Drosophila melanogaster Aminopeptidase (Dmel\CG8773)

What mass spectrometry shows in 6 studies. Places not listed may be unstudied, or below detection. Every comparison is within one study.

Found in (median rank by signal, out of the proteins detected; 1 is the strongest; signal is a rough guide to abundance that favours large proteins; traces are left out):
- midgut: no. 290 of 1400 (3 studies, 71 to 380)
- larva: no. 870 of 5100 (2 studies, 630 to 1100)
- prepupa: no. 1900 of 6900 (1 study)

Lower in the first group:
- dissected guts of adult male Drosophila melanogaster | P. entomophila infection (6 h) vs uninfected | 1.7× (n=5)
- dissected guts of adult male Drosophila melanogaster | P. entomophila infection (16 h) vs uninfected | 2.9× (n=5)
- dissected guts of adult female Drosophila melanogaster | P. entomophila infection (16 h) vs uninfected | 5.5× (n=5)
- midguts of w1118 Drosophila melanogaster animals | 0 h RPF vs -4 h RPF | 1.6× (n=4)